Protein composition of mouse Neuro-2a neuroblastoma cells (total lysate, DMSO control) [1-273 of 1913]

Neuro-2a is a mouse neuroblastoma cell line derived from neural crest precursors and is widely used as a neuronal model. These cells were grown in SILAC medium and treated only with the DMSO solvent for 8 hours, as the control for a proteasome-inhibition experiment. Whole-cell lysate was separated by gel and analysed by LC-MS/MS, and protein amounts were estimated by iBAQ.

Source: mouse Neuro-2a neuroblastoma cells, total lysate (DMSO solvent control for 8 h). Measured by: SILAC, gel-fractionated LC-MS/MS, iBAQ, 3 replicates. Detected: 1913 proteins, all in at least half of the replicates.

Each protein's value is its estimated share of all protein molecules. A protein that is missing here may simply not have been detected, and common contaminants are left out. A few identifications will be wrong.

Histone H4 (H4c1): 6.1%; Actin, cytoplasmic 2 (Actg1): 4.4%; Histone H2A type 2-A (Hist2h2aa1/H2ac20): 4.3%; Histone H2B type 2-B (H2bc18/H2bc7/H2bc14/…): 3.4%; Ubiquitin-ribosomal protein eS31 fusion protein (Rps27a/Ubc/Ubb/…): 2.6%; Histone H3.1 (H3c1): 2.5%; Heat shock protein HSP 90-beta (Hsp90ab1): 2.2%; Prothymosin alpha (Ptma): 2%; Heat shock cognate 71 kDa protein (Hspa8): 1.9%; Elongation factor 1-alpha 1 (Eef1a1): 1.3%; Histone H1.1 (H1-1): 1.3%; Tubulin alpha-1A chain (Tuba1a/Tuba3a): 1%; Tubulin beta-4B chain (Tubb4b): 0.98%; Glyceraldehyde-3-phosphate dehydrogenase (Gapdh): 0.92%; Peptidyl-prolyl cis-trans isomerase A (Ppia): 0.88%; Histone H2A type 3 (H2ac25/Hist1h2af/H2ac12/…): 0.85%; Vimentin (Vim): 0.83%; Endoplasmic reticulum chaperone BiP (Hspa5): 0.81%; Histone H1.5 (H1-5): 0.79%; 10 kDa heat shock protein, mitochondrial (Hspe1): 0.74%; Histone H1.4 (H1-4): 0.72%; ATP synthase F(1) complex catalytic subunit beta, mitochondrial (Atp5f1b): 0.71%; 60 kDa heat shock protein, mitochondrial (Hspd1): 0.69%.
Malate dehydrogenase, mitochondrial (Mdh2): 0.66%; Nucleoside diphosphate kinase A (Nme1): 0.62%; 14-3-3 protein zeta/delta (Ywhaz): 0.59%; Alpha-enolase (Eno1): 0.59%; Nucleophosmin (Npm1): 0.53%; Large ribosomal subunit protein eL22 (Rpl22): 0.49%; ADP/ATP translocase 1 (Slc25a4): 0.49%; Large ribosomal subunit protein P2 (Rplp2): 0.48%; GTP-binding nuclear protein Ran (Ran): 0.45%; Heterogeneous nuclear ribonucleoprotein A1 (Hnrnpa1): 0.42%; Galectin-1 (Lgals1): 0.41%; Peripherin (Prph): 0.4%; Heterogeneous nuclear ribonucleoproteins A2/B1 (Hnrnpa2b1): 0.38%; ATP synthase F(1) complex subunit alpha, mitochondrial (Atp5f1a): 0.38%; Small ribosomal subunit protein uS2 (Rpsa): 0.38%; Large ribosomal subunit protein eL8 (Rpl7a): 0.37%; Small ribosomal subunit protein eS8 (Rps8): 0.37%; Small ribosomal subunit protein uS11 (Rps14): 0.37%; NADH-cytochrome b5 reductase 3 (Cyb5r3): 0.36%; Histone H1.0 (H1-0): 0.36%; Protein disulfide-isomerase A3 (Pdia3): 0.35%; Large ribosomal subunit protein uL30 (Rpl7): 0.35%; Ubiquitin carboxyl-terminal hydrolase isozyme L1 (Uchl1): 0.34%.
Histone H1.2 (H1-2): 0.34%; L-lactate dehydrogenase A chain (Ldha): 0.34%; Small ribosomal subunit protein uS10 (Rps20): 0.33%; Tubulin beta-5 chain (Tubb5): 0.33%; Large ribosomal subunit protein eL13 (Rpl13): 0.33%; Stress-70 protein, mitochondrial (Hspa9): 0.33%; Aspartate aminotransferase, mitochondrial (Got2): 0.32%; Cofilin-1 (Cfl1): 0.31%; Large ribosomal subunit protein uL23 (Rpl23a): 0.31%; Endoplasmin (Hsp90b1): 0.3%; High mobility group protein B1 (Hmgb1): 0.3%; Non-selective voltage-gated ion channel VDAC1 (Vdac1): 0.3%; Large ribosomal subunit protein eL18 (Rpl18): 0.3%; Large ribosomal subunit protein uL2 (Rpl8): 0.29%; Macrophage migration inhibitory factor (Mif): 0.29%; Peptidyl-prolyl cis-trans isomerase B (Ppib): 0.28%; Rho GDP-dissociation inhibitor 1 (Arhgdia): 0.28%; Large ribosomal subunit protein eL27 (Rpl27): 0.27%; Fructose-bisphosphate aldolase A (Aldoa): 0.27%; Non-selective voltage-gated ion channel VDAC3 (Vdac3): 0.27%; Large ribosomal subunit protein uL4 (Rpl4): 0.25%; ATP synthase F(0) complex subunit f, mitochondrial (Atp5mf): 0.25%; Large ribosomal subunit protein eL38 (Rpl38): 0.25%.
Small ribosomal subunit protein eS27 (Rps27): 0.24%; Large ribosomal subunit protein eL15 (Rpl15): 0.24%; Pyruvate kinase PKM (Pkm): 0.24%; Large ribosomal subunit protein uL5 (Rpl11): 0.23%; Calcyclin-binding protein (Cacybp): 0.23%; Heat shock protein HSP 90-alpha (Hsp90aa1): 0.23%; Large ribosomal subunit protein uL10 (Rplp0): 0.23%; Small ribosomal subunit protein eS6 (Rps6): 0.23%; Transgelin-2 (Tagln2): 0.22%; D-3-phosphoglycerate dehydrogenase (Phgdh): 0.22%; Large ribosomal subunit protein uL18 (Rpl5): 0.22%; Large ribosomal subunit protein P1 (Rplp1): 0.22%; Protein disulfide-isomerase A6 (Pdia6): 0.21%; Heterogeneous nuclear ribonucleoprotein K (Hnrnpk): 0.21%; Peroxiredoxin-1 (Prdx1): 0.21%; ATP synthase peripheral stalk subunit OSCP, mitochondrial (Atp5po): 0.21%; Small ribosomal subunit protein eS25 (Rps25): 0.2%; Phosphoglycerate mutase 1 (Pgam1): 0.2%; Aconitate hydratase, mitochondrial (Aco2): 0.2%; Small ribosomal subunit protein uS3 (Rps3): 0.2%; Small ribosomal subunit protein eS10 (Rps10): 0.19%; High mobility group protein B2 (Hmgb2): 0.19%; Enhancer of rudimentary homolog (Erh): 0.19%.
Large ribosomal subunit protein uL16 (Rpl10/Rpl10l): 0.19%; Peptidyl-prolyl cis-trans isomerase FKBP1A (Fkbp1a): 0.19%; Actin, alpha cardiac muscle 1 (Actc1/Acta1/Acta2/…): 0.19%; Large ribosomal subunit protein uL15 (Rpl27a): 0.19%; Y-box-binding protein 1 (Ybx1): 0.19%; Histone H2A.Z (H2az1/H2az2): 0.18%; Small ribosomal subunit protein uS15 (Rps13): 0.18%; Large ribosomal subunit protein eL6 (Rpl6): 0.18%; Elongation factor 2 (Eef2): 0.18%; Small nuclear ribonucleoprotein Sm D3 (Snrpd3): 0.18%; Small ribosomal subunit protein uS4 (Rps9): 0.17%; ATP synthase F(0) complex subunit g, mitochondrial (Atp5mg): 0.17%; Hsc70-interacting protein (St13): 0.17%; Prohibitin-2 (Phb2): 0.16%; Large ribosomal subunit protein eL14 (Rpl14): 0.16%; Ferritin light chain 1 (Ftl1): 0.16%; Nucleolin (Ncl): 0.16%; Cytochrome c oxidase subunit 6C (Cox6c): 0.16%; Peroxiredoxin-2 (Prdx2): 0.16%; Adenosine 5'-monophosphoramidase HINT1 (Hint1): 0.16%; Large ribosomal subunit protein uL1 (Rpl10a): 0.16%; Small ribosomal subunit protein uS13 (Rps18): 0.16%; Calreticulin (Calr): 0.16%.
Small ribosomal subunit protein uS17 (Rps11): 0.16%; Small ribosomal subunit protein eS7 (Rps7): 0.15%; Solute carrier family 25 member 3 (Slc25a3): 0.15%; Heterogeneous nuclear ribonucleoprotein U (Hnrnpu): 0.15%; Prohibitin 1 (Phb1): 0.15%; Small ribosomal subunit protein eS28 (Rps28): 0.15%; Protein transport protein Sec61 subunit beta (Sec61b): 0.15%; Elongation factor 1-gamma (Eef1g): 0.15%; 14-3-3 protein gamma (Ywhag): 0.15%; Large ribosomal subunit protein uL11 (Rpl12): 0.15%; Small ribosomal subunit protein eS1 (Rps3a): 0.15%; Myosin light polypeptide 6 (Myl6): 0.15%; Elongation factor 1-delta (Eef1d): 0.14%; Superoxide dismutase [Cu-Zn] (Sod1): 0.14%; ATP synthase F(1) complex subunit gamma, mitochondrial (Atp5f1c): 0.14%; Dihydropyrimidinase-related protein 3 (Dpysl3): 0.14%; Eukaryotic initiation factor 4A-I (Eif4a1): 0.14%; Citrate synthase, mitochondrial (Cs): 0.14%; Small ribosomal subunit protein RACK1 (Rack1): 0.14%; Nucleosome assembly protein 1-like 1 (Nap1l1): 0.13%; T-complex protein 1 subunit beta (Cct2): 0.13%; Large ribosomal subunit protein eL19 (Rpl19): 0.13%; Small ribosomal subunit protein uS8 (Rps15a): 0.13%.
Heterogeneous nuclear ribonucleoprotein A/B (Hnrnpab): 0.13%; Large ribosomal subunit protein uL29 (Rpl35): 0.13%; Protein disulfide-isomerase (P4hb): 0.13%; Non-selective voltage-gated ion channel VDAC2 (Vdac2): 0.13%; Small ribosomal subunit protein eS4 (Rps4x): 0.13%; ATP synthase F(0) complex subunit k, mitochondrial (Atp5mk): 0.13%; Profilin-1 (Pfn1): 0.13%; Heterogeneous nuclear ribonucleoprotein A3 (Hnrnpa3): 0.13%; Small ribosomal subunit protein eS19 (Rps19): 0.13%; T-complex protein 1 subunit theta (Cct8): 0.13%; Malate dehydrogenase, cytoplasmic (Mdh1): 0.12%; Triosephosphate isomerase (Tpi1): 0.12%; Stress-induced-phosphoprotein 1 (Stip1): 0.12%; Glutathione S-transferase P 1 (Gstp1/Gstp2): 0.12%; Eukaryotic translation initiation factor 5A-1 (Eif5a): 0.12%; Adenine phosphoribosyltransferase (Aprt): 0.12%; Peroxiredoxin-4 (Prdx4): 0.12%; ELAV-like protein 1 (Elavl1): 0.12%; Leucine-rich repeat-containing protein 59 (Lrrc59): 0.12%; Elongation factor 1-beta (Eef1b): 0.12%; Splicing factor, proline- and glutamine-rich (Sfpq): 0.12%; Large ribosomal subunit protein eL24 (Rpl24): 0.11%; Probable ATP-dependent RNA helicase DDX5 (Ddx5): 0.11%.
Small ribosomal subunit protein uS5 (Rps2): 0.11%; rRNA 2'-O-methyltransferase fibrillarin (Fbl): 0.11%; Large ribosomal subunit protein uL13 (Rpl13a): 0.11%; Coiled-coil-helix-coiled-coil-helix domain-containing protein 2 (Chchd2): 0.11%; SH3 domain-binding glutamic acid-rich-like protein 3 (Sh3bgrl3): 0.11%; Large ribosomal subunit protein uL24 (Rpl26): 0.11%; T-complex protein 1 subunit gamma (Cct3): 0.11%; Calnexin (Canx): 0.11%; ATP synthase peripheral stalk subunit d, mitochondrial (Atp5pd): 0.11%; Synaptic vesicle membrane protein VAT-1 homolog (Vat1): 0.11%; Stathmin (Stmn1): 0.11%; Heterogeneous nuclear ribonucleoproteins C1/C2 (Hnrnpc): 0.11%; Large ribosomal subunit protein uL22 (Rpl17): 0.11%; T-complex protein 1 subunit delta (Cct4): 0.11%; Large ribosomal subunit protein uL6 (Rpl9): 0.1%; Proteasome subunit alpha type-5 (Psma5): 0.1%; Muscleblind-like protein 1 (Mbnl1): 0.1%; Phosphoserine aminotransferase (Psat1): 0.1%; Large ribosomal subunit protein eL36 (Rpl36): 0.1%; ADP-ribosylation factor 1 (Arf1/Arf3/Arf2): 0.1%; Ras-related C3 botulinum toxin substrate 1 (Rac1/Rac2/Rac3): 0.1%; Protein SET (Set): 0.1%; Peroxiredoxin-6 (Prdx6): 0.099%.
Heterogeneous nuclear ribonucleoprotein L (Hnrnpl): 0.099%; ADP/ATP translocase 2 (Slc25a5): 0.098%; Ras-related protein Rab-7a (Rab7a): 0.097%; Large ribosomal subunit protein eL30 (Rpl30): 0.097%; Dolichyl-diphosphooligosaccharide--protein glycosyltransferase subunit DAD1 (Dad1): 0.096%; Phosphatidylethanolamine-binding protein 1 (Pebp1): 0.096%; Cytochrome b-c1 complex subunit 2, mitochondrial (Uqcrc2): 0.095%; CDGSH iron-sulfur domain-containing protein 1 (Cisd1): 0.094%; Large ribosomal subunit protein eL21 (Rpl21): 0.093%; Cathepsin D (Ctsd): 0.092%; Small ribosomal subunit protein eS26 (Rps26): 0.091%; Thioredoxin (Txn): 0.091%; Nuclear migration protein nudC (Nudc): 0.089%; Spliceosome RNA helicase Ddx39b (Ddx39b): 0.089%; Transketolase (Tkt): 0.089%; Spermidine synthase (Srm): 0.088%; Cytochrome c, somatic (Cycs): 0.088%; T-complex protein 1 subunit zeta (Cct6a): 0.088%; Amino acid transporter heavy chain SLC3A2 (Slc3a2): 0.088%; Small ribosomal subunit protein eS21 (Rps21): 0.087%; Cytochrome b-c1 complex subunit 8 (Uqcrq): 0.087%; Cytochrome c oxidase subunit 2 (Mtco2): 0.087%; Adenylate kinase 2, mitochondrial (Ak2): 0.086%.
Electron transfer flavoprotein subunit alpha, mitochondrial (Etfa): 0.086%; Cytochrome c oxidase subunit NDUFA4 (Ndufa4): 0.086%; Large ribosomal subunit protein uL14 (Rpl23): 0.085%; Heterogeneous nuclear ribonucleoprotein H (Hnrnph1): 0.084%; Small ribosomal subunit protein eS12 (Rps12): 0.084%; Small ribosomal subunit protein uS9 (Rps16): 0.084%; Poly(rC)-binding protein 3 (Pcbp3): 0.083%; 14-3-3 protein beta/alpha (Ywhab): 0.083%; Serine/arginine-rich splicing factor 3 (Srsf3): 0.083%; Tropomyosin alpha-3 chain (Tpm3): 0.081%; Eukaryotic translation initiation factor 1 (Eif1/Eif1b): 0.081%; Ras-related protein Rab-6A (Rab6a/Rab6b): 0.081%; Myosin-9 (Myh9): 0.081%; Non-POU domain-containing octamer-binding protein (Nono): 0.08%; Large ribosomal subunit protein eL31 (Rpl31): 0.08%; Ubiquilin-2 (Ubqln2): 0.08%; Cytochrome c oxidase subunit 4 isoform 1, mitochondrial (Cox4i1): 0.08%; Phosphoglycerate kinase 1 (Pgk1): 0.08%; TAR DNA-binding protein 43 (Tardbp): 0.079%; Polypyrimidine tract-binding protein 1 (Ptbp1): 0.078%; Small ribosomal subunit protein eS24 (Rps24): 0.078%; T-complex protein 1 subunit epsilon (Cct5): 0.078%; Large ribosomal subunit protein eL29 (Rpl29): 0.078%.
Large ribosomal subunit protein eL32 (Rpl32): 0.078%; Ras-related protein Rab-5C (Rab5c): 0.077%; Vesicle-associated membrane protein-associated protein A (Vapa): 0.075%; Histone H1.3 (H1-3): 0.074%; ATP synthase F(0) complex subunit e, mitochondrial (Atp5me): 0.074%; Tubulin beta-3 chain (Tubb3): 0.074%; T-complex protein 1 subunit alpha (Tcp1): 0.074%; Bifunctional purine biosynthesis protein ATIC (Atic): 0.073%; Bifunctional methylenetetrahydrofolate dehydrogenase/cyclohydrolase, mitochondrial (Mthfd2): 0.072%; Small nuclear ribonucleoprotein E (Snrpe): 0.072%; T-complex protein 1 subunit eta (Cct7): 0.071%; Brain acid soluble protein 1 (Basp1): 0.071%, found in 2 of 3; Small nuclear ribonucleoprotein Sm D1 (Snrpd1): 0.071%; Heterogeneous nuclear ribonucleoprotein M (Hnrnpm): 0.071%; Large ribosomal subunit protein eL20 (Rpl18a): 0.071%; Protein S100-A6 (S100a6): 0.071%; Asparagine synthetase [glutamine-hydrolyzing] (Asns): 0.069%; Polyadenylate-binding protein 1 (Pabpc1): 0.069%; Mesoderm-specific transcript protein (Mest): 0.069%; Small ribosomal subunit protein uS14 (Rps29): 0.069%; Small ribosomal subunit protein uS19 (Rps15): 0.069%; Isocitrate dehydrogenase [NAD] subunit alpha, mitochondrial (Idh3a): 0.068%; Aldo-keto reductase family 1 member B1 (Akr1b1): 0.068%.
Proteasome subunit beta type-2 (Psmb2): 0.068%; 14-3-3 protein eta (Ywhah): 0.068%; Dolichyl-diphosphooligosaccharide--protein glycosyltransferase subunit 1 (Rpn1): 0.067%; Glucose-6-phosphate isomerase (Gpi): 0.066%; Electron transfer flavoprotein subunit beta (Etfb): 0.066%; Large ribosomal subunit protein eL28 (Rpl28): 0.065%; Cytochrome b5 type B (Cyb5b): 0.065%; Dephospho-CoA kinase domain-containing protein (Dcakd): 0.064%; Serine--tRNA ligase, cytoplasmic (Sars1): 0.064%; Transitional endoplasmic reticulum ATPase (Vcp): 0.064%; Cytochrome c1, heme protein, mitochondrial (Cyc1): 0.063%; Heterogeneous nuclear ribonucleoprotein D0 (Hnrnpd): 0.063%; Microtubule-associated protein 1B (Map1b): 0.063%; F-actin-capping protein subunit alpha-2 (Capza2): 0.062%; Actin-related protein 2/3 complex subunit 4 (Arpc4): 0.061%; RNA-binding protein FUS (Fus): 0.061%; Cystatin-B (Cstb): 0.059%, found in 2 of 3; Small ribosomal subunit protein eS17 (Rps17): 0.059%; Large ribosomal subunit protein uL3 (Rpl3): 0.059%; Glycine--tRNA ligase (Gars1): 0.058%.

Histones, cytoplasmic actin, HSP90 and HSC70 lead the list, as is typical of a whole-cell lysate. The neuronal intermediate filament peripherin and the neuronal deubiquitinase UCHL1 are among the most abundant proteins, reflecting the line's neural origin.